# Arabidopsis thaliana Succinate dehydrogenase subunit 5, mitochondrial (SDH5)

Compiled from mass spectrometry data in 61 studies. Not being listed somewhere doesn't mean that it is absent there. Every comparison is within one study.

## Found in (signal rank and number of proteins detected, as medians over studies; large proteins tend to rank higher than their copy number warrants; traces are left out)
• mature pollen | #420 of 3700 (1 study)
• leaf trichomes | #220 of 940 (1 study)
• cultured cells | #520 of 3500 (3 studies, 450 to 1200)
• cell suspension culture | #700 of 4800 (1 study)
• root | #750 of 4800 (7 studies, 280 to 2600)
• whole plant | #780 of 4600 (5 studies, 620 to 1800)
• dry seed | #680 of 2800 (1 study)
• leaf | #790 of 2600 (13 studies, middle half 600 to 1100)
• seedling | #1200 of 3900 (20 studies, middle half 650 to 1300)
• leaf epidermis (Arabidopsis thaliana with Fusarium graminearum) | #1200 of 3600 (1 study)
• shoot | #1500 of 5200 (4 studies, 1400 to 3000)
• leaf epidermis | #1400 of 3700 (1 study)
• seed | #2300 of 7800 (1 study)
• rosette | #1800 of 4600 (2 studies, 1700 to 2000)

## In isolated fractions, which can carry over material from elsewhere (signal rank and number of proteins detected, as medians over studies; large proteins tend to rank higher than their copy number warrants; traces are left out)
• pollen, mitochondria | #59 of 880 (1 study)
• hypocotyl, membranes | #170 of 910 (1 study)
• hypocotyl, cytosol | #510 of 2900 (1 study)
• leaf, membranes | #520 of 2600 (1 study)
• cell suspension culture, soluble fraction | #980 of 6000 (1 study)
• seed, monosomes | #1200 of 6300 (1 study)

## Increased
• leaves of 28-day-old Arabidopsis thaliana plants; pNHP2 line vs wild type: 1.6-fold (n=3)
• whole Arabidopsis thaliana plants; var1-1 mutant vs wild type, under cold stress at 12 °C: 1.8-fold (n=3)

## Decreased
• whole seedlings of Arabidopsis thaliana Col-0 grown 3 days in the dark; 72 h white light vs 0 h (etiolated): 1.6-fold (n=3)
• whole seedlings of Arabidopsis thaliana Col-0 grown 3 days in the dark; 96 h white light vs 0 h (etiolated): 1.7-fold (n=3)

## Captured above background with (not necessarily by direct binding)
• mRACE affinity purifications from seedlings of Arabidopsis thaliana; mRACE pull-down of MTF-labelled mitochondria vs wild-type negative control, seedlings: 2.1-fold (n=4)